## OSJNBb0060J21.19 Beta-1,3 glucanase in Oryza sativa

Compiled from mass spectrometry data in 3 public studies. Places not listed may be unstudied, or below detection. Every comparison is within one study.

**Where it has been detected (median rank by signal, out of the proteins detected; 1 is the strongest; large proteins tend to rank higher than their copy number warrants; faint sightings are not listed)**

* seed  rank 3200 of 6000 (1 study)
* leaf  rank 3900 of 7700 (2 studies, 3300 to 4500)
* seedling  rank 2900 of 4200 (1 study)

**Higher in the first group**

* leaves of two-week-old hydroponically grown rice plants; 150 mM NaCl (12 h) vs untreated: 1.9× (n=3)